# PRESAN domain-containing protein (PF3D7_0115100), Plasmodium falciparum [Q8I2C9]

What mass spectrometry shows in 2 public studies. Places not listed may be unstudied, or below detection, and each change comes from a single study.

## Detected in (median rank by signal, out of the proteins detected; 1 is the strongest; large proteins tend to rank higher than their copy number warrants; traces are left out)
cultured cells	#800 of 4100 (1 study)
stage V gametocytes	#820 of 2300 (1 study)
gametocytes	#2700 of 4700 (1 study)

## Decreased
Plasmodium falciparum gametocytes in cultured human red blood cells | GD1 knockout vs wild type, day 3 | 1.9× (n=5)
Plasmodium falciparum gametocytes in cultured human red blood cells | GD1 knockout vs wild type, day 5 | 3.4× (n=5)